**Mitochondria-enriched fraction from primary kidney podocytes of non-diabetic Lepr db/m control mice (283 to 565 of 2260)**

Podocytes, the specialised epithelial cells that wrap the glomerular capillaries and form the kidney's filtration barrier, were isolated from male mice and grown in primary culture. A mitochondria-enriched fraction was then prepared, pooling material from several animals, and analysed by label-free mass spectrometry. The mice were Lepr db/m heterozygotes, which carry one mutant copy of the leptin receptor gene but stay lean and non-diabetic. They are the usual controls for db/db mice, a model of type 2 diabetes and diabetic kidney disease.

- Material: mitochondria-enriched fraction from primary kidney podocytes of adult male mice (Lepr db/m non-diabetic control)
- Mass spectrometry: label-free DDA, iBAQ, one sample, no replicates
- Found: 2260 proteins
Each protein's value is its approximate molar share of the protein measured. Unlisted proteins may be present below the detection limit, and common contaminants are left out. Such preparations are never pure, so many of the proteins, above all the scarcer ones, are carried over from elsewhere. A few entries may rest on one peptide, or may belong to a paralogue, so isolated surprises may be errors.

283. Arhgdia Rho GDP-dissociation inhibitor 1: 0.038%, known location: cytoplasm
284. Actr3 Actin-related protein 3: 0.038%, known location: cytoplasm and cytoskeleton
285. Lonp1 Lon protease homolog, mitochondrial: 0.038%, known location: mitochondrion
286. Pdhx Pyruvate dehydrogenase protein X component, mitochondrial: 0.038%, known location: mitochondrion
287. Sdr39u1 Epimerase family protein SDR39U1: 0.038%
288. Crip2 Cysteine-rich protein 2: 0.038%
289. Tomm40 Mitochondrial import receptor subunit TOM40 homolog: 0.037%, known location: mitochondrion
290. Trap1 Heat shock protein 75 kDa, mitochondrial: 0.037%, known location: mitochondrion
291. Slc25a19 Mitochondrial thiamine pyrophosphate carrier: 0.037%, known location: mitochondrion
292. Acot2 Acyl-coenzyme A thioesterase 2, mitochondrial: 0.037%, known location: mitochondrion
293. Gpd2 Glycerol-3-phosphate dehydrogenase, mitochondrial: 0.036%, known location: mitochondrion
294. Slc25a20 Mitochondrial carnitine/acylcarnitine carrier protein: 0.036%, known location: mitochondrion
295. Gnb2 Guanine nucleotide-binding protein G(I)/G(S)/G(T) subunit beta-2: 0.036%, known location: cytoplasm and perinuclear region
296. Acaa1a 3-ketoacyl-CoA thiolase A, peroxisomal: 0.036%, known location: peroxisome
297. Gsn Gelsolin: 0.036%, known location: cytoplasm and cytoskeleton
298. Pdk2 [Pyruvate dehydrogenase (acetyl-transferring)] kinase isozyme 2, mitochondrial: 0.035%, known location: mitochondrion
299. Hist1h1e histone cluster 1, H1e: 0.035%
300. Cyb5b Cytochrome b5 type B: 0.035%, known location: mitochondrion
301. Rap1a Ras-related protein Rap-1A: 0.035%, known location: cell membrane and cell junction
302. Ptges2 Prostaglandin E synthase 2: 0.034%, known location: Golgi and nucleus
303. Mecr Enoyl-[acyl-carrier-protein] reductase, mitochondrial: 0.034%, known location: mitochondrion
304. L2hgdh L-2-hydroxyglutarate dehydrogenase, mitochondrial: 0.034%, known location: mitochondrion
305. Hist1h4b histone cluster 1, H4b: 0.034%
306. Hist4h4 histone cluster 4, H4: 0.034%
307. Hist1h4m histone cluster 1, H4m: 0.034%
308. Hist1h4h histone cluster 1, H4h: 0.034%
309. Hist1h4c histone cluster 1, H4c: 0.034%
310. Hist1h4d histone cluster 1, H4d: 0.034%
311. Hist2h4 histone cluster 2, H4: 0.034%
312. Hist1h4f histone cluster 1, H4f: 0.034%
313. Hist1h4i histone cluster 1, H4i: 0.034%
314. Hist1h4j histone cluster 1, H4j: 0.034%
315. Hist1h4a histone cluster 1, H4a: 0.034%
316. Hist1h4k histone cluster 1, H4k: 0.034%
317. Hist1h4n histone cluster 1, H4n: 0.034%
318. Hibch 3-hydroxyisobutyryl-CoA hydrolase, mitochondrial: 0.034%, known location: mitochondrion
319. Rab11b Ras-related protein Rab-11B: 0.033%, known location: recycling endosome membrane and cytoplasmic vesicle
320. Uqcr11 Cytochrome b-c1 complex subunit 10: 0.033%, known location: mitochondrion
321. Rab6a Ras-related protein Rab-6A: 0.033%, known location: Golgi and cytoplasmic vesicle
322. Rhoa Transforming protein RhoA: 0.033%, known location: cell membrane and cytoplasm
323. Nphs2 Podocin: 0.033%, known location: membrane
324. Slc25a10 Mitochondrial dicarboxylate carrier: 0.032%, known location: mitochondrion
325. Cfl1 Cofilin-1: 0.032%, known location: nucleus and cytoplasm
326. Myl12b Myosin regulatory light chain 12B: 0.032%
327. Crat Carnitine O-acetyltransferase: 0.032%, known location: endoplasmic reticulum and peroxisome
328. Pvalb Parvalbumin alpha: 0.031%
329. Rab35 Ras-related protein Rab-35: 0.031%, known location: cell membrane and membrane
330. Sptan1 Spectrin alpha chain, non-erythrocytic 1: 0.03%, known location: cytoplasm and cytoskeleton
331. Aldh5a1 Succinate-semialdehyde dehydrogenase, mitochondrial: 0.03%, known location: mitochondrion
332. Hsdl2 Hydroxysteroid dehydrogenase-like protein 2: 0.03%, known location: peroxisome and mitochondrion
333. Pgk1 Phosphoglycerate kinase 1: 0.03%, known location: cytoplasm and cytosol
334. Cdc42 Cell division control protein 42 homolog: 0.03%, known location: cell membrane and midbody
335. Suox Sulfite oxidase, mitochondrial: 0.03%, known location: mitochondrion
336. H2-Ke6 H2-K region expressed gene 6: 0.03%
337. Epcam Epithelial cell adhesion molecule: 0.029%, known location: lateral cell membrane and cell junction
338. Micos10 MICOS complex subunit Mic10: 0.029%, known location: mitochondrion
339. Capza2 F-actin-capping protein subunit alpha-2: 0.029%
340. Gimap4 GTPase IMAP family member 4: 0.029%, known location: cytoplasm and cytosol
341. Rac1 Ras-related C3 botulinum toxin substrate 1: 0.029%, known location: cell membrane and melanosome
342. Hmgb1 High mobility group protein B1: 0.028%, known location: nucleus and cytoplasm
343. Gnb1 Guanine nucleotide-binding protein G(I)/G(S)/G(T) subunit beta-1: 0.028%
344. Ssbp1 Single-stranded DNA-binding protein, mitochondrial: 0.028%, known location: mitochondrion
345. Aqp1 Aquaporin-1: 0.028%, known location: cell membrane
346. Tfam Transcription factor A, mitochondrial: 0.028%, known location: mitochondrion and nucleus
347. ND1 NADH dehydrogenase subunit 1: 0.028%
348. Romo1 Reactive oxygen species modulator 1: 0.027%, known location: mitochondrion
349. Lactb Serine beta-lactamase-like protein LACTB, mitochondrial: 0.027%, known location: mitochondrion
350. Rab33b Ras-related protein Rab-33B: 0.027%, known location: Golgi and preautophagosomal structure membrane
351. Arpc3 Actin-related protein 2/3 complex subunit 3: 0.027%, known location: cytoplasm and cytoskeleton
352. Ndufaf2 NADH dehydrogenase [ubiquinone] 1 alpha subcomplex assembly factor 2: 0.026%, known location: mitochondrion
353. Iars2 Isoleucine--tRNA ligase, mitochondrial: 0.026%, known location: mitochondrion
354. Sptbn1 Spectrin beta chain, non-erythrocytic 1: 0.026%, known location: cytoplasm and cytoskeleton
355. Myl12a myosin, light chain 12A, regulatory, non-sarcomeric: 0.026%
356. Tsfm Elongation factor Ts, mitochondrial: 0.025%, known location: mitochondrion
357. ND5 NADH dehydrogenase subunit 5: 0.025%
358. Mtch1 Mitochondrial carrier homolog 1: 0.025%, known location: mitochondrion
359. Amacr Alpha-methylacyl-CoA racemase: 0.025%, known location: peroxisome and mitochondrion
360. Mpst 3-mercaptopyruvate sulfurtransferase: 0.025%, known location: cytoplasm and mitochondrion
361. Hist1h2bn histone cluster 1, H2bn: 0.024%
362. Hist1h2bl histone cluster 1, H2bl: 0.024%
363. Hist1h2bk histone cluster 1, H2bk: 0.024%
364. Hist1h2bj histone cluster 1, H2bj: 0.024%
365. Hist1h2bh histone cluster 1, H2bh: 0.024%
366. Hist1h2bg histone cluster 1, H2bg: 0.024%
367. Hist1h2bf histone cluster 1, H2bf: 0.024%
368. Hist1h2be histone cluster 1, H2be: 0.024%
369. Hist1h2bb histone cluster 1, H2bb: 0.024%
370. Hist2h2bb histone cluster 2, H2bb: 0.024%
371. Hist1h2bc histone cluster 1, H2bc: 0.024%
372. Hist1h2bm histone cluster 1, H2bm: 0.024%
373. Msn Moesin: 0.024%, known location: cell membrane and cytoplasm
374. Rps27a Ubiquitin-ribosomal protein eS31 fusion protein: 0.024%, known location: cytoplasm and nucleus
375. Uba52 Ubiquitin-ribosomal protein eL40 fusion protein: 0.024%, known location: cytoplasm and nucleus
376. Ethe1 Persulfide dioxygenase ETHE1, mitochondrial: 0.024%, known location: cytoplasm and nucleus
377. Cpt1b Carnitine O-palmitoyltransferase 1, muscle isoform: 0.024%, known location: mitochondrion
378. Sec31b Protein transport protein Sec31B: 0.024%, known location: cytoplasm and cytoplasmic vesicle
379. Ppt1 Palmitoyl-protein thioesterase 1: 0.024%, known location: lysosome and secreted
380. Slirp SRA stem-loop-interacting RNA-binding protein, mitochondrial: 0.024%, known location: mitochondrion and nucleus
381. Hao2 2-Hydroxyacid oxidase 2: 0.024%, known location: peroxisome
382. Ociad1 OCIA domain-containing protein 1: 0.024%, known location: endosome
383. Sqor Sulfide:quinone oxidoreductase, mitochondrial: 0.024%, known location: mitochondrion
384. Itgb1 Integrin beta-1: 0.024%, known location: cell membrane and cell projection
385. Arpc2 Actin-related protein 2/3 complex subunit 2: 0.023%, known location: cytoplasm and cytoskeleton
386. Eci2 Enoyl-CoA delta isomerase 2: 0.023%, known location: mitochondrion and peroxisome
387. Rpl36 Large ribosomal subunit protein eL36: 0.023%, known location: cytoplasm and cytosol
388. Bsg Basigin: 0.023%, known location: cell membrane and photoreceptor inner segment
389. Naxe NAD(P)H-hydrate epimerase: 0.023%, known location: mitochondrion and secreted
390. Cox5b Cytochrome c oxidase subunit 5B, mitochondrial: 0.023%, known location: mitochondrion
391. Cryzl2 Quinone oxidoreductase-like protein 2: 0.023%
392. Rala Ras-related protein Ral-A: 0.023%, known location: cell membrane and cleavage furrow
393. Hist1h2bq histone cluster 1, H2bq: 0.023%
394. Hist1h2bp Histone H2B type 1-P: 0.023%, known location: nucleus and chromosome
395. Hist1h2br histone cluster 1 H2br: 0.023%
396. Nfs1 Cysteine desulfurase: 0.023%, known location: mitochondrion
397. Atp6v1a V-type proton ATPase catalytic subunit A: 0.022%, known location: cytoplasm and cytosol
398. Tpp1 Tripeptidyl-peptidase 1: 0.022%, known location: lysosome and melanosome
399. Hsp90ab1 Heat shock protein HSP 90-beta: 0.022%, known location: cytoplasm and melanosome
400. Pgam1 Phosphoglycerate mutase 1: 0.022%
401. Coq9 Ubiquinone biosynthesis protein COQ9, mitochondrial: 0.022%, known location: mitochondrion
402. Hsd17b4 Peroxisomal multifunctional enzyme type 2: 0.022%, known location: peroxisome
403. Mtx1 Metaxin-1: 0.022%, known location: mitochondrion
404. Rtn4ip1 NAD(P)H oxidoreductase RTN4IP1, mitochondrial: 0.021%, known location: mitochondrion
405. Acad9 Complex I assembly factor ACAD9, mitochondrial: 0.021%, known location: mitochondrion
406. Myo1c Unconventional myosin-Ic: 0.021%, known location: cytoplasm and nucleus
407. Scp2 Sterol carrier protein 2: 0.021%, known location: cytoplasm and peroxisome
408. Sfxn1 Sideroflexin-1: 0.021%, known location: mitochondrion
409. Cox7a2 Cytochrome c oxidase subunit 7A2, mitochondrial: 0.021%, known location: mitochondrion
410. Hist1h3c histone cluster 1, H3c: 0.021%
411. Hist1h3f histone cluster 1, H3f: 0.021%
412. Hist2h3c1 histone cluster 2, H3c1: 0.021%
413. Hist1h3e histone cluster 1, H3e: 0.021%
414. Hist1h3d histone cluster 1, H3d: 0.021%
415. Hist1h3b histone cluster 1, H3b: 0.021%
416. Hist2h3b histone cluster 2, H3b: 0.021%
417. Hist2h3c2 histone cluster 2, H3c2: 0.021%
418. Add1 Alpha-adducin: 0.021%, known location: cytoplasm and cytoskeleton
419. Canx Calnexin: 0.021%, known location: endoplasmic reticulum and mitochondrion
420. Zadh2 zinc binding alcohol dehydrogenase, domain containing 2: 0.021%
421. Opa1 Dynamin-like GTPase OPA1, mitochondrial: 0.02%, known location: mitochondrion
422. Afg3l2 Mitochondrial inner membrane m-AAA protease component AFG3L2: 0.02%, known location: mitochondrion
423. Capzb F-actin-capping protein subunit beta: 0.02%, known location: cytoplasm and cytoskeleton
424. Aldh9a1 4-trimethylaminobutyraldehyde dehydrogenase: 0.02%, known location: cytoplasm and cytosol
425. Cryz Quinone oxidoreductase: 0.02%, known location: cytoplasm
426. Tmem256 Transmembrane protein 256: 0.02%, known location: membrane
427. Nit2 Omega-amidase NIT2: 0.02%, known location: cytoplasm
428. Rab5c Ras-related protein Rab-5C: 0.02%, known location: cell membrane and early endosome membrane
429. Rmdn1 Regulator of microtubule dynamics protein 1: 0.02%, known location: cytoplasm and cytoskeleton
430. Mgst1 Microsomal glutathione S-transferase 1: 0.02%, known location: endoplasmic reticulum and mitochondrion
431. Slc27a2 Long-chain fatty acid transport protein 2: 0.02%, known location: endoplasmic reticulum and peroxisome
432. Hagh Hydroxyacylglutathione hydrolase, mitochondrial: 0.02%, known location: mitochondrion and cytoplasm
433. Rab10 Ras-related protein Rab-10: 0.02%, known location: cytoplasmic vesicle membrane and Golgi
434. Tmem42 Transmembrane protein 42: 0.019%, known location: membrane
435. Isoc2a Isochorismatase domain-containing protein 2A: 0.019%, known location: cytoplasm and nucleus
436. COX3 cytochrome c oxidase subunit III: 0.019%
437. Prdx2 Peroxiredoxin-2: 0.019%, known location: cytoplasm
438. Rab1b Ras-related protein Rab-1B: 0.019%, known location: cytoplasm and membrane
439. Cox7a2l cytochrome c oxidase subunit VIIa polypeptide 2-like: 0.019%
440. Aif1l Allograft inflammatory factor 1-like: 0.019%, known location: cytoplasm and cytoskeleton
441. Abhd11 sn-1-specific diacylglycerol lipase ABHD11: 0.019%, known location: mitochondrion
442. Sardh Sarcosine dehydrogenase, mitochondrial: 0.019%, known location: mitochondrion
443. Cyp4b1 Cytochrome P450 4B1: 0.019%, known location: endoplasmic reticulum and microsome membrane
444. Lyrm7 Complex III assembly factor LYRM7: 0.018%, known location: mitochondrion
445. Atp6v1e1 V-type proton ATPase subunit E 1: 0.018%, known location: apical cell membrane and cytoplasmic vesicle
446. Ywhab 14-3-3 protein beta/alpha: 0.018%, known location: cytoplasm and melanosome
447. Rab2a Ras-related protein Rab-2A: 0.018%, known location: endoplasmic reticulum and melanosome
448. Pdia6 Protein disulfide-isomerase A6: 0.018%, known location: endoplasmic reticulum and cell membrane
449. Rps25 Small ribosomal subunit protein eS25: 0.018%, known location: cytoplasm
450. Atp12a Potassium-transporting ATPase alpha chain 2: 0.017%, known location: apical cell membrane
451. Ephx1 Epoxide hydrolase 1: 0.017%, known location: microsome membrane and endoplasmic reticulum
452. Gpi1 glucose phosphate isomerase 1: 0.017%
453. Gstz1 Maleylacetoacetate isomerase: 0.017%, known location: cytoplasm
454. Mrrf Ribosome-recycling factor, mitochondrial: 0.017%, known location: mitochondrion
455. Echdc2 Enoyl-CoA hydratase domain-containing protein 2, mitochondrial: 0.017%, known location: mitochondrion
456. Pfn1 Profilin-1: 0.017%, known location: cytoplasm and cytoskeleton
457. Nccrp1 F-box only protein 50: 0.016%, known location: cytoplasm
458. Akr1b3 aldo-keto reductase family 1, member B3 (aldose reductase): 0.016%
459. Cltc Clathrin heavy chain 1: 0.016%, known location: cytoplasmic vesicle membrane and membrane
460. H1f0 H1 histone family, member 0: 0.016%
461. Tyms Thymidylate synthase: 0.016%, known location: nucleus and cytoplasm
462. ND4 NADH dehydrogenase subunit 4: 0.016%
463. Atad3a ATPase family AAA domain-containing protein 3A: 0.016%, known location: mitochondrion
464. Arf4 ADP-ribosylation factor 4: 0.016%, known location: Golgi and membrane
465. Ehd1 EH domain-containing protein 1: 0.016%, known location: recycling endosome membrane and early endosome membrane
466. Prodh Proline dehydrogenase 1, mitochondrial: 0.016%, known location: mitochondrion
467. Car2 carbonic anhydrase 2: 0.016%
468. Hnrnpa2b1 Heterogeneous nuclear ribonucleoproteins A2/B1: 0.016%, known location: nucleus and nucleoplasm
469. Rplp0 Large ribosomal subunit protein uL10: 0.016%, known location: nucleus and cytoplasm
470. Hint2 Adenosine 5'-monophosphoramidase HINT2: 0.015%, known location: mitochondrion
471. Rab7 RAB7, member RAS oncogene family: 0.015%
472. Arpc1a Actin-related protein 2/3 complex subunit 1A: 0.015%, known location: cytoplasm and cytoskeleton
473. Abcd3 ATP-binding cassette sub-family D member 3: 0.015%, known location: peroxisome
474. Park7 Parkinson disease protein 7 homolog: 0.015%, known location: cell membrane and cytoplasm
475. Myo1d Unconventional myosin-Id: 0.015%, known location: cytoplasm and perikaryon
476. Tinag tubulointerstitial nephritis antigen: 0.015%
477. Pebp1 Phosphatidylethanolamine-binding protein 1: 0.015%, known location: cytoplasm
478. Atp1b3 Sodium/potassium-transporting ATPase subunit beta-3: 0.015%, known location: apical cell membrane and basolateral cell membrane
479. Atp5j ATP synthase, H+ transporting, mitochondrial F0 complex, subunit F: 0.015%
480. Atp6v1g1 V-type proton ATPase subunit G 1: 0.015%, known location: apical cell membrane
481. Naxd ATP-dependent (S)-NAD(P)H-hydrate dehydratase: 0.015%, known location: mitochondrion
482. Slc25a1 Tricarboxylate transport protein, mitochondrial: 0.015%, known location: mitochondrion
483. Lap3 Cytosol aminopeptidase: 0.014%, known location: cytoplasm
484. Arpc5 Actin-related protein 2/3 complex subunit 5: 0.014%, known location: cytoplasm and cytoskeleton
485. Rps14 Small ribosomal subunit protein uS11: 0.014%, known location: cytoplasm and nucleus
486. Ephx2 Bifunctional epoxide hydrolase 2: 0.014%, known location: cytoplasm and peroxisome
487. Glo1 Lactoylglutathione lyase: 0.014%
488. Tmem14c Transmembrane protein 14C: 0.014%, known location: mitochondrion
489. Fech Ferrochelatase, mitochondrial: 0.014%, known location: mitochondrion
490. Tubb1 Tubulin beta-1 chain: 0.014%, known location: cytoplasm and cytoskeleton
491. Txn1 thioredoxin 1: 0.013%
492. Cd9 CD9 antigen: 0.013%, known location: cell membrane and membrane
493. Rpn1 Dolichyl-diphosphooligosaccharide--protein glycosyltransferase subunit 1: 0.013%, known location: endoplasmic reticulum
494. Atad1 Outer mitochondrial transmembrane helix translocase: 0.013%, known location: mitochondrion and peroxisome
495. Arpc1b Actin-related protein 2/3 complex subunit 1B: 0.013%, known location: cytoplasm and cytoskeleton
496. Rpl21 Large ribosomal subunit protein eL21: 0.013%, known location: cytoplasm and cytosol
497. Ezr Ezrin: 0.013%, known location: apical cell membrane and cell projection
498. Rap1b Ras-related protein Rap-1b: 0.013%, known location: cell membrane and cytoplasm
499. Ldha L-lactate dehydrogenase A chain: 0.013%, known location: cytoplasm
500. Vwa8 von Willebrand factor A domain-containing protein 8: 0.013%, known location: mitochondrion
501. Hist1h1c histone cluster 1, H1c: 0.013%
502. Akr7a5 aldo-keto reductase family 7, member A5 (aflatoxin aldehyde reductase): 0.013%
503. Ndufaf4 NADH dehydrogenase [ubiquinone] 1 alpha subcomplex assembly factor 4: 0.013%, known location: mitochondrion and membrane
504. ND3 NADH dehydrogenase subunit 3: 0.013%
505. Chchd2 Coiled-coil-helix-coiled-coil-helix domain-containing protein 2: 0.013%, known location: nucleus and mitochondrion
506. Shmt2 Serine hydroxymethyltransferase, mitochondrial: 0.013%, known location: mitochondrion and cytoplasm
507. Higd1a HIG1 domain family member 1A, mitochondrial: 0.013%, known location: mitochondrion
508. Akr1a1 Aldo-keto reductase family 1 member A1: 0.013%, known location: cytoplasm and cytosol
509. Ccdc90b Coiled-coil domain-containing protein 90B, mitochondrial: 0.013%, known location: mitochondrion
510. Dnajc11 DnaJ homolog subfamily C member 11: 0.012%, known location: mitochondrion
511. Tspo Translocator protein: 0.012%, known location: mitochondrion and membrane
512. Sfxn2 Sideroflexin-2: 0.012%, known location: mitochondrion
513. Pdk3 [Pyruvate dehydrogenase (acetyl-transferring)] kinase isozyme 3, mitochondrial: 0.012%, known location: mitochondrion
514. Mcee Methylmalonyl-CoA epimerase, mitochondrial: 0.012%, known location: mitochondrion
515. Rdh13 Retinol dehydrogenase 13: 0.012%, known location: mitochondrion
516. Pdk1 [Pyruvate dehydrogenase (acetyl-transferring)] kinase isozyme 1, mitochondrial: 0.012%, known location: mitochondrion
517. Macrod1 ADP-ribose glycohydrolase MACROD1: 0.012%, known location: nucleus
518. Rpl22 Large ribosomal subunit protein eL22: 0.012%, known location: cytoplasm
519. Gnai2 Guanine nucleotide-binding protein G(i) subunit alpha-2: 0.012%, known location: cytoplasm and cytoskeleton
520. Eci3 Enoyl-CoA delta isomerase 3, peroxisomal: 0.012%, known location: peroxisome
521. Echdc3 Enoyl-CoA hydratase domain-containing protein 3, mitochondrial: 0.012%, known location: mitochondrion
522. Car15 carbonic anhydrase 15: 0.012%
523. Clpp ATP-dependent Clp protease proteolytic subunit, mitochondrial: 0.012%, known location: mitochondrion
524. Atp6v0c V-type proton ATPase 16 kDa proteolipid subunit c: 0.012%, known location: cytoplasmic vesicle and clathrin-coated vesicle membrane
525. Fundc2 FUN14 domain-containing protein 2: 0.012%, known location: mitochondrion and nucleus
526. Cox20 Cytochrome c oxidase assembly protein COX20, mitochondrial: 0.012%, known location: mitochondrion
527. Timm44 Mitochondrial import inner membrane translocase subunit TIM44: 0.011%, known location: mitochondrion
528. Rpl7a Large ribosomal subunit protein eL8: 0.011%, known location: cytoplasm
529. Stoml2 Stomatin-like protein 2, mitochondrial: 0.011%, known location: cell membrane and mitochondrion
530. Ctnna1 Catenin alpha-1: 0.011%, known location: cytoplasm and cytoskeleton
531. Ctsb Cathepsin B: 0.011%, known location: lysosome and melanosome
532. Ndrg1 Protein NDRG1: 0.011%, known location: cytoplasm and cytosol
533. Sypl synaptophysin-like protein: 0.011%
534. Gpx4 Phospholipid hydroperoxide glutathione peroxidase GPX4: 0.011%, known location: mitochondrion and cytoplasm
535. Nme1 Nucleoside diphosphate kinase A: 0.011%, known location: cytoplasm and nucleus
536. Pdia4 Protein disulfide-isomerase A4: 0.011%, known location: endoplasmic reticulum and melanosome
537. Rpl27 Large ribosomal subunit protein eL27: 0.011%, known location: cytoplasm and cytosol
538. LOC108167922: 0.011%
539. Mcu Calcium uniporter protein, mitochondrial: 0.011%, known location: mitochondrion
540. Aldh3a2 Aldehyde dehydrogenase family 3 member A2: 0.011%, known location: membrane and microsome membrane
541. Rpn2 Dolichyl-diphosphooligosaccharide--protein glycosyltransferase subunit 2: 0.011%, known location: endoplasmic reticulum
542. Plscr2 Phospholipid scramblase 2: 0.011%, known location: membrane
543. Tspan8 Tetraspanin-8: 0.011%, known location: cell membrane
544. Got1 Aspartate aminotransferase, cytoplasmic: 0.011%, known location: cytoplasm
545. Fkbp2 Peptidyl-prolyl cis-trans isomerase FKBP2: 0.011%, known location: endoplasmic reticulum
546. Dguok Deoxyguanosine kinase, mitochondrial: 0.011%, known location: mitochondrion and cytoplasm
547. Ddost Dolichyl-diphosphooligosaccharide--protein glycosyltransferase 48 kDa subunit: 0.011%, known location: endoplasmic reticulum
548. Atp6v1b1 V-type proton ATPase subunit B, kidney isoform: 0.011%, known location: apical cell membrane and basolateral cell membrane
549. Atp6v1b2 V-type proton ATPase subunit B, brain isoform: 0.011%, known location: apical cell membrane and melanosome
550. Gna13 Guanine nucleotide-binding protein subunit alpha-13: 0.011%, known location: membrane and melanosome
551. Pmpca Mitochondrial-processing peptidase subunit alpha: 0.011%, known location: mitochondrion
552. Rpl23a Large ribosomal subunit protein uL23: 0.01%, known location: cytoplasm and nucleus
553. Ndufb8 NADH dehydrogenase [ubiquinone] 1 beta subcomplex subunit 8, mitochondrial: 0.01%, known location: mitochondrion
554. Rps19 Small ribosomal subunit protein eS19: 0.01%, known location: cytoplasm and nucleus
555. Msrb2 Methionine-R-sulfoxide reductase B2, mitochondrial: 0.01%, known location: mitochondrion
556. Pura Transcriptional activator protein Pur-alpha: 0.01%, known location: nucleus
557. Cyb5r1 NADH-cytochrome b5 reductase 1: 0.01%, known location: membrane
558. Oxsm 3-oxoacyl-[acyl-carrier-protein] synthase, mitochondrial: 0.01%, known location: mitochondrion
559. Gcat 2-amino-3-ketobutyrate coenzyme A ligase, mitochondrial: 0.01%, known location: mitochondrion and nucleus
560. Rpl10a Large ribosomal subunit protein uL1: 0.01%, known location: cytoplasm
561. Arf3 ADP-ribosylation factor 3: 0.01%, known location: Golgi and cytoplasm
562. Arf1 ADP-ribosylation factor 1: 0.01%, known location: Golgi and synapse
563. Rps20 Small ribosomal subunit protein uS10: 0.01%, known location: cytoplasm
564. Ywhae 14-3-3 protein epsilon: 0.01%, known location: nucleus and cytoplasm
565. Asah1 Acid ceramidase: 0.01%, known location: lysosome and secreted